GPR180 (Integral membrane protein GPR180), Homo sapiens

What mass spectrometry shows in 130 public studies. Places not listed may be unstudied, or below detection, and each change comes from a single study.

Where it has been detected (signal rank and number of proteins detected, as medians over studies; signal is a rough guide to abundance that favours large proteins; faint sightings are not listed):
• urine — #540 of 2000 (7 studies, 430 to 1100)
• AMO-1 cells — #2600 of 5300 (1 study)
• glioblastoma stem cells — #2100 of 3400 (1 study)
• CD4+ T cells — #3200 of 7700 (1 study)
• iPSC-derived retinal pigment epithelium — #3300 of 7600 (1 study)
• hepatic stellate cells — #3100 of 6400 (1 study)
• blood platelets — #2600 of 4100 (1 study)
• MDA-MB-468 cells — #4200 of 11000 (1 study)
• pancreatic cancer cells — #3200 of 6300 (1 study)
• HFFF2 cells (Homo sapiens with Human betaherpesvirus 5) — #3500 of 6800 (1 study)
• K029A cells — #3400 of 6600 (1 study)
• T-REx-293 cells — #4000 of 8900 (1 study)
• microglia — #3700 of 7200 (1 study)
• CD4+ CAR-T cells — #3200 of 5100 (1 study)
• HEK293 cells — #3800 of 7100 (9 studies, middle half 3000 to 4600)
• bladder cancer cell lines — #3200 of 4900 (1 study)
• bile duct — #3200 of 4600 (1 study)
• LPS141 cells — #3800 of 6600 (1 study)
• iPSC-derived astrocytes — #3900 of 6900 (2 studies, 2900 to 4900)
• hepatocytes — #3400 of 5200 (2 studies, 3300 to 3400)
• OV231 cells — #4000 of 7200 (1 study)
• liver — #3200 of 4600 (1 study)
• A549 cells — #4300 of 7900 (3 studies, 2400 to 6500)
• OVCAR-3 cells — #4100 of 7300 (1 study)
• dermal fibroblasts — #3800 of 6200 (4 studies, 3100 to 5200)
• HEK293T cells — #3800 of 6000 (12 studies, middle half 3100 to 4300)
• liver sinusoidal endothelial cells — #4100 of 6800 (1 study)
• A375 cells — #4100 of 6700 (2 studies, 3700 to 4600)
• SU.86.86 cells — #4700 of 7900 (1 study)
• proximal tubular epithelial cells — #4200 of 6400 (1 study)
• N/TERT-1 keratinocytes — #4400 of 6900 (1 study)
• SK-MEL-28 cells — #5600 of 11000 (1 study)
• PEO1 cells — #4300 of 6300 (1 study)
• SW1990 cells — #4600 of 7000 (1 study)
• 293T cells — #4800 of 7600 (1 study)
• 293T cells (Homo sapiens with Severe acute respiratory syndrome coronavirus 2) — #4800 of 7600 (1 study)
• synovial membrane — #4600 of 7000 (1 study)
• WM239A cells — #4700 of 7200 (1 study)
• A431 cells — #5000 of 7900 (1 study)
• patient-derived tumoroids — #4600 of 6600 (1 study)
• PSN1 cells — #5300 of 8900 (1 study)
• LS180 cells — #5900 of 11000 (1 study)
• SW1463 cells — #5300 of 8600 (1 study)
• skin fibroblasts — #4900 of 7300 (2 studies, 3700 to 6100)
• SW480 cells — #5300 of 8500 (1 study)
• HFFF2 cells — #4700 of 6700 (1 study)
• MCF10A cells — #5200 of 8400 (2 studies, 5000 to 5500)
• SK-N-BE(2) cells — #5000 of 7600 (1 study)
• articular chondrocytes — #5000 of 7200 (1 study)
• DLD-1 cells — #5700 of 9300 (2 studies, 5000 to 6400)
• HMy2.C1R cells — #5200 of 7700 (1 study)
• Jurkat cells — #5400 of 8300 (2 studies, 4600 to 6300)
• OCI-Ly1 cells — #5300 of 7900 (1 study)
• HEK293 Flp-In cells — #5700 of 8400 (1 study)
• cultured cancer cells — #5600 of 8300 (1 study)
• A549 cells (Homo sapiens with Influenza A virus) — #5700 of 8600 (1 study)
• KYSE-270 cells — #5700 of 8300 (1 study)
• SNU-C5 cells (Homo sapiens with Escherichia coli) — #6000 of 9100 (1 study)
• PC-3 cells — #6000 of 9000 (1 study)
• cardiac endothelial cells — #5800 of 8400 (1 study)
• NCI-H660 cells — #6200 of 9500 (1 study)
• Merkel cell carcinoma xenograft tumor (Homo sapiens with Mus musculus) — #6600 of 11000 (1 study)
• lentoid bodies — #6000 of 8700 (1 study)
• D283 Med cells — #6300 of 9600 (1 study)
• HT-1080 cells — #6100 of 8900 (1 study)
• Huh7 cells — #7000 of 11000 (1 study)
• HCT116 cells — #7500 of 11000 (1 study)

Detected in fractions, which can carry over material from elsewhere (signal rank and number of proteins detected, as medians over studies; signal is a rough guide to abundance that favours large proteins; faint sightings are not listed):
• HEK293T cells, SEC61b-positive ER membrane vesicles — #280 of 1700 (1 study)
• AMO-1 cells, cell surface — #410 of 3400 (1 study)
• colorectal cancer organoids, culture medium — #860 of 3700 (1 study)
• HEK293T cells, microsomes — #1600 of 5600 (1 study)

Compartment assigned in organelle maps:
• endoplasmic reticulum — MRC-5 cells, fibroblasts, HEK293 cells
• Golgi apparatus, including endosome and lysosome — HCC827 cells, NCI-H322 cells

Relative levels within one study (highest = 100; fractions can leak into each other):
• pleura cancer cell lines 100, skin cancer cell lines 57, kidney cancer cell lines 53, thyroid cancer cells 51, down to liver cancer cell lines 19
• BT-549 cells 100, HCC1937 cells 98, HCC1954 cells 65, HCC1187 cells 60, down to MCF7 cells 32
• HCC1419 cells 100, MDA-MB-157 cells 60, SUM149PT cells 52, HCC1143 cells 51, down to MCF7 cells 27
• TALL-104 cells 100, HPB-ALL cells 95, DND-41 cells 94, COG-LL-402h cells 93, down to MOLT-13 cells 34
• fractions of HEK293T cells: REEP5-positive ER membrane vesicles 100, microsomes 33, whole 12
• fractions of HEK293T cells: SEC61b-positive ER membrane vesicles 100, microsomes 19, whole 6

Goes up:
• IFN-beta deltaS13 10x vs mock, in human A549 lung epithelial cells carrying an ISG15-promoter Renilla reporter (AIR cells): 1.8× (n=3)
• EBV infection (4 days) vs uninfected, in primary B cells isolated from human peripheral blood and cultured: 1.8× (n=3)
• EBV infection (7 days) vs uninfected, in primary B cells isolated from human peripheral blood and cultured: 2.2× (n=3)
• EBV infection (14 days) vs uninfected, in primary B cells isolated from human peripheral blood and cultured: 2.7× (n=3)
• EBV infection (28 days) vs uninfected, in primary B cells isolated from human peripheral blood and cultured: 3.6× (n=3)
• ancestral SARS-CoV-2 (3 days) vs not infected, in human Calu-3 lung adenocarcinoma cells: 1.3× (n=3)
• alpha variant SARS-CoV-2 (3 days) vs not infected, in human Calu-3 lung adenocarcinoma cells: 1.4× (n=3)
• alpha variant SARS-CoV-2 (7 days) vs not infected, in human Calu-3 lung adenocarcinoma cells: 1.4× (n=3)
• colorectal cancer vs adenoma, in colorectal carcinoma tissue vs colorectal adenoma tissue: 2.4× (n=30)
• HSV-1 infection 36 h vs 0 h, in human gingival fibroblasts cultured in vitro: 1.7× (n=3)
• non-peripartum cardiomyopathy vs healthy donors, in left ventricular myocardium of adult women: 3.1× (n=4)
• chronic heat stress 39 °C for 4 days vs 37 °C, Hsp90α knockout, in human HEK293T cells: 1.7× (n=3)
• abasic-modified miR-34a vs negative control siRNA, in human HEK293T cells: 1.6× (n=5)
• 14 days on 2D polystyrene vs day 0, in CD34-positive hematopoietic stem cells from mobilized peripheral blood of healthy donors, expanded in vitro: 2.2× (n=4)
• 14 days on 3D PDMS scaffolds vs day 0, in CD34-positive hematopoietic stem cells from mobilized peripheral blood of healthy donors, expanded in vitro: 2× (n=4)
• replicative senescent vs proliferative, in NP-40-insoluble fraction of human IMR90 lung fibroblasts: 1.5× (n=4)
• induced hepatocytes vs iPSCs, both control, in induced hepatocytes differentiated from human iPSCs in culture vs human induced pluripotent stem cells: 3.9× (n=5)
• day 1 vs day 0 of neuronal differentiation, in H9 human embryonic stem cells differentiating into induced neurons by NGN2 induction: 1.7× (n=2)
• day 2 vs day 0 of neuronal differentiation, in H9 human embryonic stem cells differentiating into induced neurons by NGN2 induction: 1.5× (n=2)
• day 4 vs day 0 of neuronal differentiation, in H9 human embryonic stem cells differentiating into induced neurons by NGN2 induction: 1.6× (n=2)
• day 6 vs day 0 of neuronal differentiation, in H9 human embryonic stem cells differentiating into induced neurons by NGN2 induction: 1.7× (n=2); this study has 4 more such comparisons
• day 60 vs day 5 of maturation, cTnC D65A mutant, in human iPSC-derived cardiomyocytes: quantified only in D65A day 60 flat (n=3)
• day 17 of differentiation vs day 0, in human induced pluripotent stem cells differentiated into keratinocytes in culture: 3.7× (n=5)
• day 4 of differentiation vs day 0 iPSCs, in human Ff-I01 iPSCs differentiated into hepatocyte-like cells in 2D culture: 2.9× (n=2)
• day 7 of differentiation vs day 0 iPSCs, in human Ff-I01 iPSCs differentiated into hepatocyte-like cells in 2D culture: 3.8× (n=3)
• day 9 of differentiation vs day 0 iPSCs, in human Ff-I01 iPSCs differentiated into hepatocyte-like cells in 2D culture: 3.1× (n=3)
• day 11 of differentiation vs day 0 iPSCs, in human Ff-I01 iPSCs differentiated into hepatocyte-like cells in 2D culture: 2.9× (n=3); this study has 3 more such comparisons
• compound T (48 h) vs DMSO, in human LNCaP cells: 1.7× (n=3)
• lung tumor vs normal tumor-adjacent tissue, in lung tissue of non-small cell lung cancer patients: 2.3× (n=25)
• CL1-5 cell line vs CL1-0 cell line, in membrane proteins from human lung adenocarcinoma cell lines: 2.9× (n=3)
• tamoxifen-resistant (TAMR) vs parental, both serum-starved and unstimulated, in human MCF7 breast cancer cells: 1.5× (n=3)
• sotorasib plus JWJ-01-306 vs sotorasib alone (5 days), in human pancreatic ductal adenocarcinoma cells: 1.6× (n=3)
• 10 µM TBBPS vs DMSO (4 days), in in vitro differentiated human SGBS adipocytes: 1.6× (n=4)
• rosiglitazone vs DMSO (8 days), in in vitro differentiated human SGBS adipocytes: 1.7× (n=3)
• 10 µM TBBPS vs DMSO (8 days), in in vitro differentiated human SGBS adipocytes: 2× (n=4)
• 10 µM TCBPS vs DMSO (8 days), in in vitro differentiated human SGBS adipocytes: 1.8× (n=4)
• VZV infection (22 h) vs uninfected, in human SK-N-BE2 neuroblastoma cells: quantified only in VZV 22 h (n=4)
• 500 nM decitabine vs untreated, in human SKOV3-IP1 ovarian cancer cells: 1.8× (n=3)
• SW620 vs SW480 cells, in human SW620 colorectal adenocarcinoma cells vs human SW480 colorectal adenocarcinoma cells: 1.3× (n=3)
• PMA-differentiated M0 macrophages vs undifferentiated THP-1 monocytes, in PMA-differentiated human THP-1 macrophages vs human THP-1 cells: 1.7× (n=3)
• DON plus prostratin vs untreated, in human U937 promonocytic cells: 1.5× (n=3)

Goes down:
• gemcitabine (20 nM, 24 h) vs untreated, in human A375 melanoma cells: 1.6× (n=3)
• embryoid body differentiation vs undifferentiated stem cells, in embryoid bodies differentiated from human H9 embryonic stem cells vs human H9 embryonic stem cells: 1.3× (n=3)
• iPSC 201B7 vs parental dermal fibroblasts, in human induced pluripotent stem cells 201B7 vs human dermal fibroblasts HDF1388 in culture: 3.3× (n=3)
• chronic BRAF-inhibitor resistant vs parental, both DMSO-treated, in human K029A melanoma cells: 1.8× (n=3)
• doxycycline-induced EWSR1-FLI1 knockdown vs untreated, in human MHH-ES-1 Ewing sarcoma cells with doxycycline-inducible EWSR1-FLI1 shRNA: 2.2× (n=3)
• JNJ-64619178 plus indisulam (96 h) vs DMSO, in human PSN1 pancreatic cancer cells: 2.1× (n=8)
• 3% FBS vs 10% FBS, both with retinoic acid for 6 days, in human SH-SY5Y neuroblastoma cells: quantified only in high RA d6 (n=3)
• CKD stage 3 vs healthy controls, in urine of adult people: 4.2× (n=6)
• CKD stage 5 vs healthy controls, in urine of adult people: 3.3× (n=6)
• reconditioning with whole blood vs decellularized, in tissue-engineered human veins: 2× (n=15)

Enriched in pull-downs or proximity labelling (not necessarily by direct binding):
• ATP5A pull-down vs mitochondrial-targeted control, empty vector, DMSO, in streptavidin pull-downs of mitochondrial fractions from human cultured cells expressing TurboID (BF) fusions: 2× (n=3)
• x-alk-IAA probe with UV vs without UV, in neutravidin pull-downs of clicked probe-labeled proteins from human epithelial cancer cells: quantified only in x-alk-IAA UV (n=4)
• biotinylated glycoproteins vs non-biotinylated background, TECPR2 mutant cells, in cell surface of human 293T cells: quantified only in MUT surface (n=4)
• ZDHHC20(Y181G) vs wild-type ZDHHC20, both labelled with 18-Bz probe, in probe-labelled, click-enriched proteins from human HEK293T cells overexpressing ZDHHC20: 3.1× (n=4)
• ZDHHC7(L57G) vs wild-type ZDHHC7, both labelled with 20-Bz probe, in probe-labelled, click-enriched proteins from human HEK293T cells overexpressing ZDHHC7: quantified only in L57G mutant (n=4)
• ARL6IP1 homodimer (V1-ARL6IP1/V2-ARL6IP1) pull-down vs Venus control, in GFP-Trap pull-downs from human HEK293T cells transiently expressing split-Venus constructs: quantified only in ARL6IP1 homodimer (n=3)
• ARL6IP1-FAM134B heterodimer (V1-ARL6IP1/V2-FAM134B) pull-down vs Venus control, in GFP-Trap pull-downs from human HEK293T cells transiently expressing split-Venus constructs: quantified only in Heterodimer (n=3)
• FAM134C homodimer pull-down vs Venus fragments alone, in anti-GFP pull-downs from human HEK293T cells transiently expressing split-Venus fragments: quantified only in FAM134C homodimer (n=3)
• TurboID-TMEM120A vs TurboID-NES, in streptavidin pull-downs from ER membrane fractions of human HEK293T cells treated with oleic acid: 7.9× (n=3)
• mEGFP-SEC22B pull-down vs mEGFP alone pull-down, in GFP-Trap pull-downs from lentivirally transduced human HUVECs: quantified only in SEC22B-GFP (n=3)

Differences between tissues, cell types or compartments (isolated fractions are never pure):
• density fraction 7 (mitochondria-enriched EVs) vs fraction 4 (endo-lysosomal-enriched EVs), in extracellular vesicles isolated by density gradient from postmortem brain tissue of individuals with Alzheimer's disease: 1.8× lower (n=8)
• immortalized HCMEC/D3 cells vs primary HBMVEC, in Homo sapiens: 2.5× higher (n=3)
• microsomes vs cell lysate, in human HEK293T cells expressing cleavable epitope-tagged REEP5: 2.7× higher (n=3)
• microsomes vs cell lysate, in human HEK293T cells expressing cleavable epitope-tagged SEC61b: 3.2× higher (n=3)